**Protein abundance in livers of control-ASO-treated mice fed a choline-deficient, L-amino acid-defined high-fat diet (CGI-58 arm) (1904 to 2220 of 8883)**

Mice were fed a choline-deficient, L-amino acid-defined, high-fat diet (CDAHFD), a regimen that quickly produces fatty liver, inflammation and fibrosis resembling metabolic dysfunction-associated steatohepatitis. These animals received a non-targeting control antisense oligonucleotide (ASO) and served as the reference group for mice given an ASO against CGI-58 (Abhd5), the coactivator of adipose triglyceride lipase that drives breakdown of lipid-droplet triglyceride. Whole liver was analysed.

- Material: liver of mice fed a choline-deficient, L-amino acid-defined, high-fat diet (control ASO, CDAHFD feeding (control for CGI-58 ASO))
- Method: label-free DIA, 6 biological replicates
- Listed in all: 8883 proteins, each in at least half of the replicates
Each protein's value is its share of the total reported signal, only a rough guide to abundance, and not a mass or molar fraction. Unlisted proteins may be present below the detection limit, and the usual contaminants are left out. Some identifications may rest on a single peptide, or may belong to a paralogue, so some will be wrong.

symbol	protein	amount (ppm)
Prpsap1	Phosphoribosyl pyrophosphate synthase-associated protein 1	37
Nudcd2	NudC domain-containing protein 2	37
Deptor	DEP domain-containing mTOR-interacting protein	37
Creld1	Protein disulfide isomerase Creld1	37
Nptn	Neuroplastin	37
Sec62	Translocation protein SEC62	37
Kpna4	Importin subunit alpha-3	37
Ndufaf2	NADH dehydrogenase [ubiquinone] 1 alpha subcomplex assembly factor 2	37
Eftud2	116 kDa U5 small nuclear ribonucleoprotein component	37
Dnajb4/Dnajb1	DnaJ homolog subfamily B member 4	37
Phpt1	14 kDa phosphohistidine phosphatase	37
Xpnpep1	Xaa-Pro aminopeptidase 1	37
Igfbp2	Insulin-like growth factor-binding protein 2	37
Acox3	Peroxisomal acyl-coenzyme A oxidase 3	36
Glrx	Glutaredoxin-1	36
Dguok	Deoxyguanosine kinase, mitochondrial	36
Vps25	Vacuolar protein-sorting-associated protein 25	36
Cpne1	Copine-1	36
Dnajc11	DnaJ homolog subfamily C member 11	36
Lyplal1	Lysophospholipase-like protein 1	36
Rpl11	Large ribosomal subunit protein uL5	36
Cab39	Calcium-binding protein 39	36
Alg2	Alpha-1,3/1,6-mannosyltransferase ALG2	36
Fxr1	RNA-binding protein FXR1	36
Chordc1	Cysteine and histidine-rich domain-containing protein 1	36
Hnrnpr	Heterogeneous nuclear ribonucleoprotein R	36
Ilvbl	2-hydroxyacyl-CoA lyase 2	36
Larp1	La-related protein 1	36
Myo18a	Unconventional myosin-XVIIIa	36
Calm1/Calm3/Calm2	Calmodulin-1	36
Bax	Apoptosis regulator BAX	36
Chchd4	Mitochondrial intermembrane space import and assembly protein 40	36
Clmn	Calmin	36
Spta1	Spectrin alpha chain, erythrocytic 1	36
Rbbp7	Histone-binding protein RBBP7	36
Osbpl1a	Oxysterol-binding protein-related protein 1	36
Gpld1	Phosphatidylinositol-glycan-specific phospholipase D	36
Csnk1a1	Casein kinase I isoform alpha	36
Lrrc47	Leucine-rich repeat-containing protein 47	36
M6pr	Cation-dependent mannose-6-phosphate receptor	36
Aqp1	Aquaporin-1	36
Cisd3	CDGSH iron-sulfur domain-containing protein 3, mitochondrial	36
Adrm1	Proteasomal ubiquitin receptor ADRM1	36
Ptpa	Serine/threonine-protein phosphatase 2A activator	36
Cse1l	Exportin-2	35
Plxnb2	Plexin-B2	35
Mavs	Mitochondrial antiviral-signaling protein	35
Emc2	ER membrane protein complex subunit 2	35
Mt2	Metallothionein-2	35
Psmg1	Proteasome assembly chaperone 1	35
Cygb	Cytoglobin	35
Klc4	Kinesin light chain 4	35
Fads6	Fatty acid desaturase 6	35
Paip1	Polyadenylate-binding protein-interacting protein 1	35
Rab21	Ras-related protein Rab-21	35
Top1	DNA topoisomerase 1	35
Osbp	Oxysterol-binding protein 1	35
Ecpas	Proteasome adapter and scaffold protein ECM29	35
Pitrm1	Presequence protease, mitochondrial	35
Plin3	Perilipin-3	35
Epn1/Epn3	Epsin-1	35
Rab32	Ras-related protein Rab-32	35
Rtn4ip1	NAD(P)H oxidoreductase RTN4IP1, mitochondrial	35
Mrps33	Small ribosomal subunit protein mS33	35
Pex19	Peroxisomal biogenesis factor 19	35
Ear2	Eosinophil cationic protein 2	35
Cdk5rap3	CDK5 regulatory subunit-associated protein 3	35
Cavin2	Caveolae-associated protein 2	35
Srp19	Signal recognition particle 19 kDa protein	35
Cfi	Complement factor I	35
Ppp6r3	Serine/threonine-protein phosphatase 6 regulatory subunit 3	35
Eif1a	Eukaryotic translation initiation factor 1A	35
C8b	Complement component C8 beta chain	35
Uchl4/Uchl3	Ubiquitin carboxyl-terminal hydrolase isozyme L4	35
Mrpl10	Large ribosomal subunit protein uL10m	35
Ankfy1	Rabankyrin-5	35
Nsfl1c	NSFL1 cofactor p47	35
Apip	Methylthioribulose-1-phosphate dehydratase	35
Akr1b8	Aldose reductase-related protein 2	35
Acin1	Apoptotic chromatin condensation inducer in the nucleus	35
Sf3b6	Splicing factor 3B subunit 6	35
Emc10	ER membrane protein complex subunit 10	35
Nme3	Nucleoside diphosphate kinase 3	34
Prmt1	Protein arginine N-methyltransferase 1	34
Pdk1	[Pyruvate dehydrogenase (acetyl-transferring)] kinase isozyme 1, mitochondrial	34
Dctn2	Dynactin subunit 2	34
Bzw2	eIF5-mimic protein 1	34
Rfc2	Replication factor C subunit 2	34
Pcna	Proliferating cell nuclear antigen	34
Hcls1	Hematopoietic lineage cell-specific protein	34
Tcea1	Transcription elongation factor A protein 1	34
Ubxn1	UBX domain-containing protein 1	34
Ilf3/Strbp	Interleukin enhancer-binding factor 3	34
Mrps27	Small ribosomal subunit protein mS27	34
Trappc5	Trafficking protein particle complex subunit 5	34
Selenof	Selenoprotein F	34
Rnf213	E3 ubiquitin-protein ligase RNF213	34
Tmod3	Tropomodulin-3	34
Lyn	Tyrosine-protein kinase Lyn	34
Ptpn11	Tyrosine-protein phosphatase non-receptor type 11	34
Snrpb	Small nuclear ribonucleoprotein-associated protein B	34
Col4a1	Collagen alpha-1(IV) chain	34
Actl6a	Actin-like protein 6A	34
Arhgap1	Rho GTPase-activating protein 1	34
Ado	2-aminoethanethiol dioxygenase	34
Casp8	Caspase-8	34
Gm17949	Predicted gene, 17949	33
Wdr4	tRNA (guanine-N(7)-)-methyltransferase non-catalytic subunit WDR4	33
Ifi30	Gamma-interferon-inducible lysosomal thiol reductase	33
Arhgef1	Rho guanine nucleotide exchange factor 1	33
Eml4	Echinoderm microtubule-associated protein-like 4	33
Srrt	Serrate RNA effector molecule homolog	33
Abhd16a	Phosphatidylserine lipase ABHD16A	33
Phkb	Phosphorylase b kinase regulatory subunit beta	33
Dpm1	Dolichol-phosphate mannosyltransferase subunit 1	33
Psmd8	26S proteasome non-ATPase regulatory subunit 8	33
Eif2b4	Translation initiation factor eIF2B subunit delta	33
Pam16	Mitochondrial import inner membrane translocase subunit TIM16	33
Bet1	BET1 homolog	33
Tmx3	Protein disulfide-isomerase TMX3	33
Tpk1	Thiamine pyrophosphokinase 1	33
Ufsp2	Ufm1-specific protease 2	33
Snrpa	U1 small nuclear ribonucleoprotein A	33
Yipf5	Protein YIPF5	33
Rbm3	RNA-binding protein 3	33
Akr1c20	Akr1c20 protein	33
Rbbp4	Histone-binding protein RBBP4	33
Mrpl11	Large ribosomal subunit protein uL11m	33
Syap1	Synapse-associated protein 1	33
Luc7l2/Luc7l	Putative RNA-binding protein Luc7-like 2	33
P2rx4	P2X purinoceptor 4	33
Aldoc	Fructose-bisphosphate aldolase C	33
Lims1	LIM and senescent cell antigen-like-containing domain protein 1	33
Kctd12	BTB/POZ domain-containing protein KCTD12	33
F10	Coagulation factor X	33
Mrpl58	Large ribosomal subunit protein mL62	33
Mrpl47	Large ribosomal subunit protein uL29m	33
Tbcb	Tubulin-folding cofactor B	33
Cbr3	Carbonyl reductase [NADPH] 3	33
Herc4	Probable E3 ubiquitin-protein ligase HERC4	33
Mrps5	Small ribosomal subunit protein uS5m	33
Ppp2r5a	Serine/threonine-protein phosphatase 2A 56 kDa regulatory subunit alpha isoform	33
Slc6a13/Slc6a12	Sodium- and chloride-dependent GABA transporter 2	33
Glrx5	Glutaredoxin-related protein 5, mitochondrial	33
Stard5	StAR-related lipid transfer protein 5	33
Atp13a1	Endoplasmic reticulum transmembrane helix translocase	33
Cd82	CD82 antigen	33
Hspa4l	Heat shock 70 kDa protein 4L	32
Pabpn1	Polyadenylate-binding protein 2	32
Mtco1	Cytochrome c oxidase subunit 1	32
Gmfb	Glia maturation factor beta	32
Mrps25	Small ribosomal subunit protein mS25	32
Capn1	Calpain-1 catalytic subunit	32
Naa10/Naa11	N-alpha-acetyltransferase 10	32
Sfxn2	Sideroflexin-2	32
Anp32e	Acidic leucine-rich nuclear phosphoprotein 32 family member E	32
Eif2b2	Translation initiation factor eIF2B subunit beta	32
Ube2g2	Ubiquitin-conjugating enzyme E2 G2	32
Snx6	Sorting nexin-6	32
Nudt5	ADP-sugar pyrophosphatase	32
Ppp5c	Serine/threonine-protein phosphatase 5	32
Impdh2	Inosine-5'-monophosphate dehydrogenase 2	32
Armc1	Armadillo repeat-containing protein 1	32
Diaph1	Protein diaphanous homolog 1	32
Stx7	Syntaxin-7	32
Ykt6	Synaptobrevin homolog YKT6	32
Mcee	Methylmalonyl-CoA epimerase, mitochondrial	32
Pgm2	Phosphopentomutase	32
Afg3l1	Mitochondrial inner membrane m-AAA protease component AFG3L1	32
Psmf1	Proteasome inhibitor PI31 subunit	32
Ubxn4	UBX domain-containing protein 4	32
Vat1	Synaptic vesicle membrane protein VAT-1 homolog	32
Ptcd3	Small ribosomal subunit protein mS39	32
Rbm47	RNA-binding protein 47	32
Rdh14	Retinol dehydrogenase 14	32
Iba57	Iron-sulfur cluster assembly factor IBA57, mitochondrial	32
Parp3	Protein mono-ADP-ribosyltransferase PARP3	32
Timm8b	Mitochondrial import inner membrane translocase subunit Tim8 B	32
Gnpda1	Glucosamine-6-phosphate deaminase 1	32
Atl2	Atlastin-2	32
Atp5mg	ATP synthase F(0) complex subunit g, mitochondrial	32
Slc25a42	Mitochondrial coenzyme A transporter SLC25A42	32
Tjp1	Tight junction protein 1	32
Abracl	Costars family protein ABRACL	32
Rcc1	Regulator of chromosome condensation	31
Commd2	COMM domain-containing protein 2	31
Bcl2l13	Bcl-2-like protein 13	31
Prpf40a	Pre-mRNA-processing factor 40 homolog A	31
Snx3	Sorting nexin-3	31
Yap1	Transcriptional coactivator YAP1	31
Sco2	Protein SCO2 homolog, mitochondrial	31
Srp9	Signal recognition particle 9 kDa protein	31
Arfip1	Arfaptin-1	31
Sec16a	Protein transport protein Sec16A	31
G3bp2	Ras GTPase-activating protein-binding protein 2	31
Pcmt1	Protein-L-isoaspartate(D-aspartate) O-methyltransferase	31
Myh10/Myh14	Myosin-10	31
Mrps22	Small ribosomal subunit protein mS22	31
Timm21	Mitochondrial import inner membrane translocase subunit Tim21	31
Mocs2	Molybdopterin synthase catalytic subunit	31
Acsl4	Long-chain-fatty-acid--CoA ligase 4	31
Upp2	Uridine phosphorylase 2	31
Pigs	GPI-anchor transamidase component PIGS	31
Dhtkd1	2-oxoadipate dehydrogenase complex component E1	31
Naa35	N-alpha-acetyltransferase 35, NatC auxiliary subunit	31
Farp1	FERM, ARHGEF and pleckstrin domain-containing protein 1	31
Dpy19l1	Protein C-mannosyl-transferase DPY19L1	31
Abhd6	Monoacylglycerol lipase ABHD6	31
Mapk14	Mitogen-activated protein kinase 14	31
Tia1/Tial1	Cytotoxic granule associated RNA binding protein TIA1	31
Mrps15	Small ribosomal subunit protein uS15m	31
Banf1	Barrier-to-autointegration factor	31
Numb	Protein numb homolog	31
Oxa1l	Mitochondrial inner membrane protein OXA1L	31
Cmc2	COX assembly mitochondrial protein 2 homolog	31
Pnkp	Bifunctional polynucleotide phosphatase/kinase	31
Rps29	Small ribosomal subunit protein uS14	31
Pnpla8	Calcium-independent phospholipase A2-gamma	31
Hnrnpa0	Heterogeneous nuclear ribonucleoprotein A0	31
Snap23	Synaptosomal-associated protein 23	31
Ranbp2	E3 SUMO-protein ligase RanBP2	31
Ppp1cb	Serine/threonine-protein phosphatase PP1-beta catalytic subunit	31
Pdxdc1	Pyridoxal-dependent decarboxylase domain-containing protein 1	30
Mrpl22	Large ribosomal subunit protein uL22m	30
Palld	Palladin	30
Sag/Arrb1	S-arrestin	30
Maoa	Amine oxidase [flavin-containing] A	30
Stx4	Syntaxin-4	30
Fitm2	Acyl-coenzyme A diphosphatase FITM2	30
Tap1	Antigen peptide transporter 1	30
Ggct	Gamma-glutamylcyclotransferase	30
Osbpl9	Oxysterol-binding protein-related protein 9	30
Eif2s3y	Eukaryotic translation initiation factor 2 subunit 3, Y-linked	30
Btf3l4	Transcription factor BTF3 homolog 4	30
Atg7	Ubiquitin-like modifier-activating enzyme ATG7	30
Pctp	Phosphatidylcholine transfer protein	30
Snx9	Sorting nexin-9	30
Rab35	Ras-related protein Rab-35	30
Tango2	Transport and Golgi organization 2 homolog	30
Ubap2l	Ubiquitin-associated protein 2-like	30
Cul5	Cullin-5	30
Prmt5	Protein arginine N-methyltransferase 5	30
Dsg2	Desmoglein-2	30
Etnk2	Ethanolamine kinase 2	30
Cul1	Cullin-1	30
Nasp	Nuclear autoantigenic sperm protein	30
Serpind1	Heparin cofactor 2	30
Sec23ip	SEC23-interacting protein	30
Ppp4c	Serine/threonine-protein phosphatase 4 catalytic subunit	30
Chp1	Calcineurin B homologous protein 1	30
G6pdx/G6pd2	Glucose-6-phosphate 1-dehydrogenase X	30
Sf3a3	Splicing factor 3A subunit 3	30
Fermt3	Fermitin family homolog 3	30
Uba5	Ubiquitin-like modifier-activating enzyme 5	30
Ppat	Amidophosphoribosyltransferase	30
Cacybp	Calcyclin-binding protein	30
Gna13	Guanine nucleotide-binding protein subunit alpha-13	30
Septin2	Septin-2	30
Sugct	Succinyl-CoA:glutarate CoA-transferase	30
Plaa	Phospholipase A-2-activating protein	30
Sypl1	Synaptophysin-like protein 1	30
Dnajb6/Dnajb7	DnaJ homolog subfamily B member 6	30
Capg	Macrophage-capping protein	30
Acot8	Acyl-coenzyme A thioesterase 8	30
Ighg2b	Immunoglobulin heavy constant gamma 2B	30
Lbr	Delta(14)-sterol reductase LBR	30
Gns	N-acetylglucosamine-6-sulfatase	30
Ndufb6	NADH dehydrogenase [ubiquinone] 1 beta subcomplex subunit 6	30
Derl1	Derlin-1	30
Nhlrc2	NHL repeat-containing protein 2	30
Pik3ap1	Phosphoinositide 3-kinase adapter protein 1	30
Ppt2	Lysosomal thioesterase PPT2	30
Nrdc	Nardilysin	30
F5	Coagulation factor V	29
Letmd1	LETM1 domain-containing protein 1	29
Ostf1	Osteoclast-stimulating factor 1	29
U2af1	Splicing factor U2AF 35 kDa subunit	29
Acot4	Peroxisomal succinyl-coenzyme A thioesterase	29
Mospd2	Motile sperm domain-containing protein 2	29
Vps26b	Vacuolar protein sorting-associated protein 26B	29
Stx5	Syntaxin-5	29
Mrps11	Small ribosomal subunit protein uS11m	29
Slirp	SRA stem-loop-interacting RNA-binding protein, mitochondrial	29
Napg	Gamma-soluble NSF attachment protein	29
Dkc1	H/ACA ribonucleoprotein complex subunit DKC1	29
Pcdh1	Protocadherin 1	29
Lrp1b	Low-density lipoprotein receptor-related protein 1B	29
Utrn	Utrophin	29
Gfpt1	Glutamine--fructose-6-phosphate aminotransferase [isomerizing] 1	29
Smu1	WD40 repeat-containing protein SMU1	29
Cobll1	Cordon-bleu protein-like 1	29
Man2b2	Epididymis-specific alpha-mannosidase	29
Fkbp8	Peptidyl-prolyl cis-trans isomerase FKBP8	29
Mmab	Corrinoid adenosyltransferase MMAB	29
Dcaf8	DDB1- and CUL4-associated factor 8	29
Akt1s1	Proline-rich AKT1 substrate 1	29
Cyrib	CYFIP-related Rac1 interactor B	29
Acbd3	Golgi resident protein GCP60	29
Mup21	Major urinary protein 21	29
Ap3m1	AP-3 complex subunit mu-1	29
Xpo1	Exportin-1	29
Rabggtb	Geranylgeranyl transferase type-2 subunit beta	29
Ubr4	E3 ubiquitin-protein ligase UBR4	29
Epx	Eosinophil peroxidase	29
U2surp	U2 snRNP-associated SURP motif-containing protein	29
Alg3	Dol-P-Man:Man(5)GlcNAc(2)-PP-Dol alpha-1,3-mannosyltransferase	29
Mrpl21	Large ribosomal subunit protein bL21m	29
Hmgn5	High mobility group nucleosome-binding domain-containing protein 5	29
Dhrs3	Short-chain dehydrogenase/reductase 3	29
Prkaca	cAMP-dependent protein kinase catalytic subunit alpha	29
Stim1	Stromal interaction molecule 1	29
Ssrp1	FACT complex subunit SSRP1	29
Nherf2	Na(+)/H(+) exchange regulatory cofactor NHE-RF2	29
Trim25	E3 ubiquitin/ISG15 ligase TRIM25	29
Eea1	Early endosome antigen 1	29
Mthfsl	5-formyltetrahydrofolate cyclo-ligase	29
Uchl5	Ubiquitin carboxyl-terminal hydrolase isozyme L5	29